# Vrk1 Serine/threonine-protein kinase VRK1, Mus musculus

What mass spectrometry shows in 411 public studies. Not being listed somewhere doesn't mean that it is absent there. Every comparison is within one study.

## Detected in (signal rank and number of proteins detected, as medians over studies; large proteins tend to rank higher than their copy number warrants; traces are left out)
GT1-7 cells	#47 of 4200 (1 study)
bone marrow inflammatory monocytes	#510 of 6700 (1 study)
lung adenocarcinoma cells	#490 of 5500 (1 study)
inhibitory forebrain neurons	#410 of 3800 (1 study)
B16-F10 cells	#580 of 7400 (1 study)
spleen B cells	#550 of 5900 (2 studies, 510 to 580)
blood progenitor cells	#670 of 8300 (1 study)
B cells	#630 of 6000 (3 studies, 220 to 770)
MutuDC cells	#660 of 6400 (1 study)
pluripotent stem cells	#700 of 7000 (1 study)
bone marrow neutrophils	#540 of 4000 (3 studies, 370 to 980)
pancreatic cancer organoids	#610 of 5100 (1 study)
AML cells	#670 of 5600 (1 study)
CD4+ T cells	#700 of 6100 (9 studies, middle half 680 to 800)
lineage-negative bone marrow cells	#590 of 4000 (1 study)
Hoxb8-FL cells	#480 of 2600 (1 study)
lymph node T cells	#800 of 7000 (1 study)
bone marrow monocytes	#620 of 4100 (1 study)
preMegE bone marrow progenitors	#640 of 4200 (1 study)
naive CD8+ T cells	#680 of 4700 (2 studies, 660 to 710)
spermatocytes	#840 of 7000 (1 study)
T cells	#720 of 5100 (4 studies, 480 to 950)
femur	#810 of 6200 (1 study)
blood basophils	#620 of 3700 (1 study)
retinal progenitor cells	#710 of 4700 (1 study)
forearm bone	#830 of 6400 (1 study)
lung neutrophils	#670 of 4000 (2 studies, 600 to 740)
Ba/F3 cells	#750 of 4900 (3 studies, 550 to 1100)
activated B cells	#950 of 7800 (2 studies, 940 to 960)
pelvis	#850 of 6100 (1 study)
IMG microglial cells	#960 of 7700 (2 studies, 750 to 1200)
Neuro-2a cells	#920 of 6900 (3 studies, 780 to 1100)
induced regulatory T cells	#700 of 3800 (1 study)
E0771 cells	#890 of 6000 (1 study)
cytotoxic T cells	#930 of 6600 (5 studies, 620 to 1100)
Th17 cells	#790 of 4600 (2 studies, 490 to 1100)
CD8+ T cells	#950 of 6500 (15 studies, middle half 730 to 1000)
preCFU-E bone marrow progenitors	#790 of 4400 (1 study)
hematopoietic progenitor cells	#970 of 6600 (1 study)
T-cell blasts	#770 of 4100 (1 study)
blood myeloid cells	#930 of 6000 (1 study)
LSK hematopoietic stem and progenitor cells	#470 of 1500 (1 study)
pancreatic epithelial cells	#900 of 5400 (1 study)
leukemia stem cells	#960 of 6100 (2 studies, 650 to 1300)
BMA3.1A7 cells	#920 of 5500 (1 study)
pre-B cells	#700 of 3100 (1 study)
microglia	#980 of 6000 (9 studies, middle half 620 to 1000)
spinal cord neural stem cells	#960 of 5400 (1 study)
marginal zone B cells	#920 of 4900 (1 study)
splenic marginal zone B cells	#920 of 4900 (1 study)
neural retina	#1000 of 6200 (2 studies, 980 to 1100)
LLC cells	#990 of 5500 (1 study)
peritoneal exudate cells	#940 of 4700 (1 study)
spinal cord macrophages	#1200 of 8400 (1 study)
intestinal organoids	#1000 of 5300 (2 studies, 760 to 1200)
neuroblastoma tumor	#1200 of 8200 (2 studies, 1100 to 1400)
spleen	#1200 of 7500 (9 studies, middle half 1000 to 1800)
hepatoma cells	#1300 of 8600 (1 study)
bone marrow	#730 of 2600 (5 studies, 490 to 2900)
colon epithelium (Mus musculus with Citrobacter rodentium)	#1100 of 6300 (1 study)
bone marrow pro/pre-B cells	#950 of 4200 (1 study)
alveolar macrophages	#930 of 4000 (1 study)
spinal cord stem cell cultures	#1000 of 4900 (1 study)
Hoxb8 progenitor cells	#1000 of 4800 (1 study)
J774A.1 cells	#1200 of 5900 (1 study)
embryonic cerebral cortex	#1200 of 6200 (2 studies, 830 to 1500)
peritoneal mast cells	#1000 of 4700 (1 study)
fetal liver HSPCs	#940 of 3800 (1 study)
neural progenitor cells	#1100 of 4600 (2 studies, 810 to 1300)
KP-1 cells	#950 of 3600 (1 study)
calvaria	#1100 of 4600 (1 study)
preosteoclasts	#1200 of 5600 (1 study)
gastruloids	#1100 of 5000 (1 study)
neocortex	#1200 of 5100 (1 study)
head	#1200 of 5800 (1 study)
B16 cells	#1200 of 5600 (1 study)
BV-2 cells	#1300 of 6100 (4 studies, 830 to 1700)
splenic CD4+ T cells	#690 of 1700 (1 study)
liver-recruited macrophages	#1100 of 4600 (1 study)
thymus	#1500 of 7900 (2 studies, 1500 to 1600)
cortical neurons (Mus musculus with West Nile virus)	#1300 of 4800 (1 study)
RAW264.7 cells	#1300 of 5300 (3 studies, 1200 to 1500)
embryonic stem cells	#1300 of 5100 (22 studies, middle half 1100 to 1500)
macrophages	#1300 of 5500 (2 studies, 1300 to 1400)
immortalized macrophages	#1300 of 4900 (1 study)
bone marrow-derived dendritic cells	#1000 of 2900 (2 studies, 650 to 1300)
mast cells	#1500 of 6600 (1 study)
γδT17 cells	#1500 of 6100 (1 study)
naive CD4+ T cells	#1100 of 3500 (4 studies, 620 to 1800)
KPK cells	#1200 of 3700 (1 study)
ML-1 cells	#1600 of 7000 (1 study)
natural killer cells	#1400 of 4600 (1 study)
rod photoreceptors	#650 of 1100 (1 study)
round spermatids	#1600 of 6100 (2 studies, 920 to 2200)
lung tumor	#1400 of 5000 (2 studies, 1200 to 1700)
anterior presomitic mesoderm	#1700 of 7500 (1 study)
Hoxb8-derived neutrophils	#1300 of 3900 (1 study)
neural stem cells	#1300 of 4000 (3 studies, 970 to 1900)
Th2 cells	#1700 of 7200 (2 studies, 770 to 2700)
Hepa 1-6 cells	#1600 of 6100 (2 studies, 880 to 2300)
synovial fluid	#910 of 2000 (1 study)
small cell lung cancer cells	#1600 of 5700 (1 study)
muscle satellite cells	#1100 of 2700 (1 study)
somites	#1900 of 7500 (1 study)
LM3 cells	#1600 of 5800 (1 study)
cancer-associated fibroblasts	#1600 of 5500 (1 study)
bone marrow-derived dendritic cells (Mus musculus with Murine coronavirus)	#1100 of 2600 (1 study)
cortical GFP-negative cells	#1400 of 3900 (2 studies, 1000 to 1700)
posterior presomitic mesoderm	#1900 of 7400 (1 study)
cultured microglia	#1800 of 7000 (1 study)
mammary tumor cells	#1200 of 2800 (2 studies, 980 to 1300)
muscle stem cells	#1700 of 5900 (2 studies, 1400 to 2000)
bone marrow-derived macrophages	#1800 of 6200 (7 studies, 750 to 2600)
peritoneal macrophages	#1900 of 6800 (1 study)
MEF cells	#1600 of 5100 (1 study)
forebrain	#2000 of 7600 (1 study)
embryonic fibroblasts	#1800 of 6400 (20 studies, middle half 1500 to 2200)
embryo head	#2000 of 7400 (1 study)
MH22a cells	#1900 of 6300 (1 study)
spermatogonia	#1800 of 5900 (2 studies, 1300 to 2400)
colon epithelial cells	#1800 of 5800 (4 studies, 1600 to 2600)
tenocytes	#1900 of 6200 (1 study)
skin fibroblasts	#1800 of 5400 (1 study)
tail tendon	#1200 of 2300 (1 study)
cortical projection neurons	#940 of 1400 (1 study)
N9 microglia	#2000 of 6300 (1 study)
immortalized bone marrow-derived macrophages	#1700 of 4400 (5 studies, 1300 to 2600)
jejunum	#1900 of 5400 (3 studies, 1800 to 2200)
colon	#2300 of 8200 (4 studies, 1700 to 3300)
RAW264.7 cells (Mus musculus with Streptococcus suis)	#1400 of 2800 (1 study)
alveolar type 2 cells	#1600 of 3700 (1 study)
retina	#1800 of 4500 (10 studies, middle half 1400 to 2300)
fibroblasts	#2100 of 6400 (2 studies, 2100 to 2200)
small intestine	#2100 of 6000 (2 studies, 2000 to 2100)
back skin dermis	#1200 of 1900 (1 study)
cortical neurons	#2000 of 5800 (6 studies, 660 to 2500)
ear dermis	#1200 of 2000 (1 study)
NIH-3T3 cells	#1900 of 4900 (7 studies, 1400 to 2200)
brain endothelial cells	#2100 of 5500 (3 studies, 2000 to 2600)
activated T cells	#1300 of 2300 (1 study)
glomerular endothelial cells	#1800 of 4000 (1 study)
iKras PDAC cells	#2000 of 5100 (1 study)
testis	#2400 of 7200 (5 studies, 1400 to 3200)
paw skin	#2400 of 6900 (2 studies, 2200 to 2500)
MIN6 cells	#2200 of 5600 (2 studies, 830 to 3500)
embryo	#2100 of 5400 (2 studies, 1300 to 3000)
C2C12 cells	#2300 of 6100 (2 studies, 1700 to 2800)
CGR8 cells	#2300 of 6000 (1 study)
liver sinusoidal endothelial cells	#2400 of 6500 (1 study)
pancreatic islets	#2500 of 7200 (4 studies, 1800 to 3000)
activated splenocytes	#2100 of 5000 (1 study)
splenic red pulp macrophages	#2400 of 6400 (1 study)
adipose tissue	#2400 of 6500 (1 study)
CLU177 cells	#1900 of 4100 (1 study)
cardiac outflow tract	#2400 of 6200 (1 study)
cortical cultures (Mus musculus with Human alphaherpesvirus 1)	#2000 of 4100 (1 study)
intestinal epithelial cells	#2600 of 7300 (1 study)
AML12 cells	#2000 of 4100 (3 studies, 1600 to 2400)
pancreatic cancer cells	#2600 of 7100 (1 study)
mIMCD-3 cells	#2200 of 5100 (2 studies, 1100 to 3400)
intestine	#2800 of 7600 (3 studies, 1300 to 4000)
blastocyst	#2100 of 4400 (3 studies, 1300 to 2700)
lung	#2600 of 6400 (12 studies, middle half 1800 to 3000)
activated CD4+ T cells	#2200 of 4600 (2 studies, 2100 to 2300)
ileum	#2500 of 6100 (1 study)
NSC-34 cells	#2600 of 6300 (1 study)
mesangial cells	#1900 of 3500 (1 study)
cortical cultures	#2200 of 4200 (1 study)
sublingual gland	#2100 of 3900 (1 study)
glomeruli	#3300 of 9700 (1 study)
cecum	#2200 of 4200 (1 study)
Hoxb8-derived macrophages	#2300 of 4300 (1 study)
ovary	#2900 of 6900 (2 studies, 2300 to 3500)
forebrain excitatory neurons	#2400 of 4700 (1 study)
gastric epithelial cells	#2300 of 4400 (1 study)
Pfa1 cells	#2300 of 4100 (1 study)
kidney glomerulus	#3400 of 8800 (1 study)
gonadal white adipocytes	#3300 of 7600 (1 study)
pancreas	#3200 of 7400 (2 studies, 3200 to 3300)
epididymal white adipose tissue	#3000 of 6200 (3 studies, 2500 to 4900)
proximal colon	#2900 of 5900 (1 study)
primary myoblasts	#2900 of 6000 (1 study)
distal colon	#2900 of 6000 (1 study)
cardiomyocytes	#2900 of 5800 (2 studies, 2500 to 3300)
small intestine epithelium	#2500 of 4200 (2 studies, 2300 to 2800)
primary neurons	#3700 of 9200 (1 study)
8-cell embryo	#2400 of 3900 (2 studies, 1700 to 3200)
hippocampus	#3500 of 7600 (2 studies, 3100 to 3800)
bEnd.3 cells	#2900 of 5300 (2 studies, 2800 to 3000)
heart	#3300 of 6800 (2 studies, 3100 to 3500)
kidney	#3300 of 6800 (9 studies, middle half 3200 to 4000)
glomerulus	#3200 of 6200 (4 studies, 2100 to 3300)
liver	#3400 of 6500 (22 studies, middle half 2900 to 3900)
thoracic aorta	#3700 of 7900 (1 study)
kidney medullary cells	#2700 of 4200 (1 study)
sciatic nerve	#3600 of 7000 (3 studies, 2900 to 4000)
cortex	#3500 of 6700 (1 study)
heart left ventricle	#3100 of 5100 (2 studies, 3000 to 3100)
stomach	#3800 of 8000 (2 studies, 3200 to 4500)
submandibular gland	#2700 of 3900 (1 study)
large intestine	#3700 of 7300 (1 study)
quadriceps muscle	#2800 of 4000 (1 study)
subcutaneous adipose tissue	#3400 of 6200 (2 studies, 2500 to 4400)
skeletal muscle	#3900 of 7500 (2 studies, 3300 to 4400)
brain	#4100 of 8300 (5 studies, 3500 to 5500)
Paneth cells	#3100 of 4600 (1 study)
visceral adipose tissue	#4300 of 8700 (1 study)
podocytes	#3500 of 5500 (2 studies, 1900 to 5000)
diaphragm	#3700 of 6100 (1 study)
brown adipose tissue	#3600 of 6000 (5 studies, 2600 to 4400)
kidney tubules	#3700 of 6100 (2 studies, 3600 to 3700)
colon (Mus musculus with Citrobacter rodentium)	#3300 of 4700 (1 study)
striatum	#4400 of 8300 (2 studies, 3900 to 4900)
dorsal root ganglion	#4600 of 8800 (2 studies, 4000 to 5200)
pericytes	#3500 of 5000 (1 study)
hepatocytes	#4200 of 7100 (2 studies, 3300 to 5200)
cerebellum	#4100 of 6500 (2 studies, 3800 to 4400)
thalamus	#4800 of 8800 (1 study)
cortical astrocytes	#4300 of 6500 (1 study)
gonadal adipose tissue	#4400 of 6400 (1 study)

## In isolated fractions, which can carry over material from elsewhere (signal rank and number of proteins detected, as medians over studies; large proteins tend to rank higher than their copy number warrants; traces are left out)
embryonic fibroblasts, chromatin gradient fraction 4	#120 of 1900 (1 study)
embryonic fibroblasts, chromatin gradient fraction 3	#110 of 990 (1 study)
pluripotent stem cells, chromatin	#300 of 5600 (1 study)
embryonic stem cells, nuclear extract	#250 of 3200 (2 studies, 240 to 270)
pachytene/diplotene/diakinesis spermatocytes, chromatin	#280 of 2000 (1 study)
embryonic stem cells, nucleus	#430 of 4200 (3 studies, 360 to 480)
embryonic stem cells, chromatin	#440 of 3400 (6 studies, 180 to 860)
induced regulatory T cells, cell surface	#380 of 2400 (1 study)
B16-F10 cells, protein aggregates	#300 of 1400 (1 study)
embryonic stem cells, mitotic chromosomes	#460 of 3100 (1 study)
bone marrow, cytoplasm	#720 of 7300 (1 study)
C2C12 cells, nucleus	#660 of 5800 (1 study)
embryonic fibroblasts, chromatin gradient fraction 2	#460 of 1900 (1 study)
epiblast stem cells, chromatin	#680 of 4000 (1 study)
bone marrow, membranes	#1000 of 8500 (1 study)
early differentiated embryonic stem cells, chromatin	#730 of 4200 (1 study)
liver, pericentric heterochromatin	#550 of 2100 (1 study)
retina outer nuclear layer, outer nuclear layer	#740 of 3200 (1 study)
bone marrow neutrophils, neutrophil extracellular traps	#1100 of 4600 (1 study)
brain microvessels, microvascular fragments	#1600 of 9100 (1 study)
pancreas, soluble fraction	#1200 of 4000 (1 study)
heart left ventricle, soluble fraction	#1400 of 5500 (1 study)
stem cells, chromatin	#1300 of 4600 (1 study)
lung, nuclear extract	#1700 of 7400 (1 study)
C2C12 cells, cytoplasm	#2000 of 6900 (1 study)
kidney, nuclear extract	#2100 of 7200 (1 study)

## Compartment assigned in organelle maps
nucleus	liver, RAW264.7 cells

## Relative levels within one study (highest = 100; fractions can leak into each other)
blastocyst 100, 8-cell embryo 46, morula 40, late 2-cell embryo 28, down to MII oocytes 23
microglia 100, BV-2 cells 12, cultured microglia 12
small intestine 100, bone marrow 69, lung 59, large intestine 50, down to kidney 28
paw skin 100, sciatic nerve 60, dorsal root ganglion 54, dorsal spinal cord 28
fractions of neural stem cells: nucleus 100, whole 9, cytosol 9
fractions of 4T1 cells: small extracellular vesicles 100, 2800 g pellet 33, large extracellular vesicles 31, blebbisomes 29, down to motile vesicles 7

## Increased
blastocysts from C57BL/6J female x PWK/PhJ male mice, cultured in vitro from 8-cell embryos vs full-grown oocytes of C57BL/6J female mice; blastocyst vs full-grown oocyte: quantified only in Blastocyst (n=2)
chromatin purified by SPACE from 46C mouse embryonic stem cells; 2i + LIF medium vs serum + LIF medium: 1.5x (n=2)
liver of male C57BL/6 mice; CCl4 vs olive oil control: 1.5x (n=3)
liver of adult male CD2F1 mice; C26 tumour-bearing cachexia vs PBS control, both vehicle-treated: 1.8x (n=4)
lungs of adult female Balb/c mice; 4T1 tumor-bearing sham-irradiated vs non-tumor-bearing control: 4.3x (n=4)

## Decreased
primary B cells from mouse lymph nodes, activated in culture; LPS + IL-4 stimulation vs naive: 1.6x (n=3)
primary B cells from mouse lymph nodes; activated vs naive: 1.5x (n=3)
B cells purified from lymph nodes of adult C57BL/6 mice; anti-CD40 + IL-4 (40 h) vs naive: 1.6x (n=3)
B cells purified from lymph nodes of adult C57BL/6 mice; anti-IgM (40 h) vs naive: 1.7x (n=3)
B cells purified from lymph nodes of adult C57BL/6 mice; anti-IgM + anti-CD40 (40 h) vs naive: 1.8x (n=3)
B cells purified from lymph nodes of adult C57BL/6 mice; anti-IgM + anti-CD40 + IL-4 (40 h) vs naive: 1.9x (n=3)
B cells purified from lymph nodes of adult C57BL/6 mice; anti-IgM + IL-4 (40 h) vs naive: 2x (n=3)
cytoplasmic fraction of bone marrow cells from INR leukemic mice co-cultured with bone marrow endothelial cells; Compound 27 Elovl1 inhibitor (5 days) vs vehicle: 1.9x (n=3)
brain of C57BL/6J mice; 4 weeks vs 1 week of age: 2.1x (n=9)
primary CD4+ T cells from mice transduced with an empty vector; CD3/CD28 activation for 48 h vs non-stimulated, empty vector: 1.6x (n=4)
CD8+ T cells from wild-type mice; CD3/CD28 stimulation for 48 h vs not stimulated, Foxk1 knockout: 1.7x (n=4)
EpCAM+ colonic epithelial cells sorted from distal colon of C57BL/6 mice; C. rodentium-attached vs non-attached cells, wild-type infection at 6 dpi: 1.4x (n=3)
EpCAM+ colonic epithelial cells sorted from distal colon of C57BL/6 mice; C. rodentium-attached vs non-attached cells, CRM12 infection at 6 dpi: 1.4x (n=3)
mini-gut organoids grown from mouse Lgr5+ intestinal stem cells in Matrigel; differentiated enterocyte-like state (Wnt inhibition with IWP-2) vs crypt-like state (Wnt stimulation with CHIR99021): 1.8x (n=3)
mini-gut organoids grown in Matrigel from mouse Lgr5+ intestinal stem cells; differentiated (Wnt inhibition, IWP-2) vs crypt-like (Wnt stimulation, CHIR99021): 1.8x (n=3)
extracellular vesicles from J774 mouse macrophage cultures; Coxiella burnetii infection vs uninfected: 1.6x
kidney of C57BL/6J mice; 4 weeks vs 1 week of age: 1.8x (n=10)
liver of C57BL/6J mice; 4 weeks vs 1 week of age: 1.7x (n=10)
CD11b-positive microglia isolated from cerebrum of mice; APP NL-G-F knock-in vs wild type, 12 months old: 1.5x (n=3)
naive CD4+ T cells purified from spleens of mice; 24 h activation with anti-CD3/CD28 vs resting, young mice: 1.5x (n=3)
mouse NIH-3T3 fibroblasts; valinomycin vs vehicle: quantified only in DMSO control (n=3)
pancreatic islets of female mice; beta-cell Vps41 knockout vs floxed control: 2.1x (n=3)

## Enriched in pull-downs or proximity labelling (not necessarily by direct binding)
streptavidin pull-downs of EdU-labelled DNA-bound proteins from murine polyomavirus-infected C57 mouse embryonic fibroblasts; EdU pulse-chase (2 h) vs DMSO control with 2 h chase: 12x (n=5)
mitotic lysate pellet of metaphase-arrested mouse E14Tg2a embryonic stem cells; flow-sorted mitotic chromosomes vs mitotic lysate pellet: 6.6x (n=3)

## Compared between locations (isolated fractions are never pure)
extracellular vesicles from mouse 4T1 breast cancer cells; MoVes vs small EVs: 12x lower (n=3)
extracellular vesicles from mouse 4T1 breast cancer cells; MoVes vs large EVs: 4.9x lower (n=3)
Mus musculus; isolated brain endothelial cells vs full brain tissue: 38x higher (n=4)
Mus musculus; GFP-positive interneurons vs GFP-negative cells, both sham: 1.9x lower (n=6)
Mus musculus; dorsal spinal cord vs dorsal root ganglia: 1.9x lower (n=6)
fractions of E14 mouse embryonic stem cells; nuclear extract vs cytosolic fraction: 56x higher (n=2)
Mus musculus liver; pericentric heterochromatin vs whole nuclei, liver: 46x higher (n=3)
Mus musculus; liver vs brain: 1.6x higher (n=2)
Mus musculus nuclear extract; lung vs liver, ZT7: 1.6x higher (n=3)
mouse neural stem cells; nucleus vs whole cell input: 10x higher (n=4)
mouse neural stem cells; nucleus vs cytosol: 11x higher (n=4)
Mus musculus; outer nuclear layer vs photoreceptor segments, in control mice: 17x higher (n=6)
Mus musculus T-cell blasts; TIS vs parental cell lysate: 1.9x lower (n=3)
Mus musculus T-cell blasts; exosomes vs parental cell lysate: 1.8x lower (n=3)